ARIH2, ariadne RBR E3 ubiquitin protein ligase 2 in Sus scrofa [ENSSSCP00000012120]

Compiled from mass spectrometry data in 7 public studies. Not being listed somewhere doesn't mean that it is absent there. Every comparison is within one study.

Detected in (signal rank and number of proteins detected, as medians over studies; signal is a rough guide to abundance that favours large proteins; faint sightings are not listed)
stomach pylorus | rank 1600 of 3000 (1 study)
cecum | rank 2300 of 3500 (1 study)
longissimus dorsi muscle | rank 2800 of 5100 (1 study)
proximal colon | rank 2300 of 3500 (1 study)
heart left ventricle | rank 2300 of 3500 (1 study)
left atrium | rank 3300 of 5200 (1 study)
left ventricle | rank 3300 of 5000 (1 study)
right ventricle | rank 3400 of 5000 (1 study)
pancreatic ductal organoids | rank 4500 of 8300 (1 study)
lung | rank 4100 of 6100 (1 study)

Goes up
6 months vs 0 months old, large-body Lijiang pigs — longissimus dorsi muscle of large-body Lijiang pigs — 1.9× (n=3)

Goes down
Duchenne muscular dystrophy model (DMD exon 52 deletion) vs wild type — skeletal muscle (tibialis cranialis) of 3.5-month-old pigs — 1.6× (n=3)